Streptavidin pull-down of Zbtb2-AVI in mouse TNG-A embryonic stem cells lacking Zbtb2 and Zbtb25

Zbtb2 is a BTB/POZ zinc finger transcription factor that affects mouse embryonic stem cell differentiation. An AVI-tagged Zbtb2 was induced with doxycycline in TNG-A embryonic stem cells lacking endogenous Zbtb2 and the related protein Zbtb25. The cells also expressed the biotin ligase BirA, and the biotinylated bait was captured from nuclear lysates on streptavidin beads. Cells without bait plasmid were the background control.

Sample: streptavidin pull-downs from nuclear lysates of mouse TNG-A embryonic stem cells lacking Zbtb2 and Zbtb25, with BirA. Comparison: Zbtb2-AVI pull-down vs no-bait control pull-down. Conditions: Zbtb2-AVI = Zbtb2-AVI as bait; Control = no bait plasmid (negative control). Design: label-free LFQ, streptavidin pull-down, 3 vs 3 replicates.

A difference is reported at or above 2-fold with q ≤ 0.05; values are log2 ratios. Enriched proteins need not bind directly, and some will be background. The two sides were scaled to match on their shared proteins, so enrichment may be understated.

Of 44 proteins tested, 36 were enriched.

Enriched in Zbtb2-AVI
- Histone H3.2 (H3c2/H3c1/H3-3a/…) — +5.0, 3/3 agree, q=0.005
- Histone H4 (H4c1) — +4.9, 3/3 agree, q=0.003
- Histone H2A type 1-H (H2ac12/Hist1h2af/H2ac15/…) — +4.8, 3/3 agree, q=0.003
- Histone H2B type 1-P (Hist1h2bp/H2bc12/H2bc4/…) — +4.3, 3/3 agree, q=0.005

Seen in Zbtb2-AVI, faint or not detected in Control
- Zinc finger and BTB domain containing 2 (Zbtb2) — 3/3 replicates
- Zinc finger protein 639 (Znf639) — 3/3 replicates
- Chromodomain-helicase-DNA-binding protein 4 (Chd4) — 3/3 replicates
- Histone-binding protein RBBP4 (Rbbp4) — 3/3 replicates
- Ubinuclein-2 (Ubn2) — 3/3 replicates
- Protein HIRA (Hira) — 3/3 replicates
- Metastasis-associated protein MTA2 (Mta2) — 3/3 replicates
- Metastasis-associated protein MTA3 (Mta3) — 3/3 replicates
- Histone deacetylase 1 (Hdac1) — 3/3 replicates
- Transcriptional repressor p66 alpha (Gatad2a) — 3/3 replicates
- Transcriptional repressor p66-beta (Gatad2b) — 3/3 replicates
- Calcineurin-binding protein cabin-1 (Cabin1) — 3/3 replicates
- Methyl-CpG-binding domain protein 3 (Mbd3) — 3/3 replicates
- Metastasis associated 1 (Mta1) — 3/3 replicates
- Host cell factor 1 (Hcfc1) — 3/3 replicates
- Histone-binding protein RBBP7 (Rbbp7) — 3/3 replicates
- Cyclin-dependent kinase 2-associated protein 1 (Cdk2ap1) — 3/3 replicates
- Histone deacetylase 2 (Hdac2) — 3/3 replicates
- Heterogeneous nuclear ribonucleoproteins C1/C2 (Hnrnpc) — 3/3 replicates
- Nucleophosmin (Npm1) — 3/3 replicates
- Transcription intermediary factor 1-beta (Trim28) — 3/3 replicates
- Histone H2A.V (H2az2/H2az1) — 3/3 replicates
- RNA binding motif protein, X-linked-like-1 (Rbmxl1/Rbmx) — 3/3 replicates
- Rbmxl2 — 3/3 replicates
- Transcription factor 20 (Tcf20) — 3/3 replicates
- Poly [ADP-ribose] polymerase 1 (Parp1) — 3/3 replicates
- Histone chaperone ASF1A (Asf1a) — 3/3 replicates
- Nucleolin (Ncl) — 3/3 replicates
- Small ribosomal subunit protein uS5 (Rps2) — 3/3 replicates
- SWI/SNF-related matrix-associated actin-dependent regulator of chromatin subfamily A member 5 (Smarca5) — 3/3 replicates
- Ubinuclein-1 (Ubn1) — 3/3 replicates
- Eukaryotic initiation factor 4A-III (Eif4a3) — 3/3 replicates

Besides strongly enriched core histones, the bait brings down NuRD subunits (Chd4, Mta2, Mta3, Hdac1, Mbd3, Gatad2a, Gatad2b, Rbbp4) and the HIRA chaperone complex (Hira, Ubn1, Ubn2, Cabin1). The histone variant H2A.Z and the zinc finger protein Znf639 were also detected only with the bait.